## Cytoplasmic FMR1-interacting protein 1 homolog (cyfip1) in Danio rerio [Q90YM8]

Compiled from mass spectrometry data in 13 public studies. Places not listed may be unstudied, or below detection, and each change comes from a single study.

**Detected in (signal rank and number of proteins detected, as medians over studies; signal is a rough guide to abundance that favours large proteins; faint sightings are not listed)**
retina; #160 of 1300 (1 study)
gastrointestinal tract; #240 of 1700 (1 study)
sperm; #510 of 4700 (1 study)
brain; #270 of 800 (1 study)
PAC2 cells; #850 of 6400 (1 study)
telencephalon; #350 of 700 (1 study)
embryo; #1600 of 5700 (2 studies, 1200 to 2100)
atrium; #1700 of 5300 (1 study)
larva; #1900 of 6000 (1 study)
liver; #1800 of 5200 (1 study)
ventricle; #1800 of 5000 (1 study)
larval trunk; #1900 of 5700 (1 study)
eye; #1600 of 2700 (1 study)